Xenopus tropicalis Proteasomal ubiquitin receptor ADRM1 (adrm1)

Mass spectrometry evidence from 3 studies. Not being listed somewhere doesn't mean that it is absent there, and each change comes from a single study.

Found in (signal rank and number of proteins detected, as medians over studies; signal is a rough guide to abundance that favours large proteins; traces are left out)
stratum corneum	rank 130 of 290 (1 study)
embryo	rank 610 of 1900 (1 study)
toe tip with claw	rank 1500 of 2100 (1 study)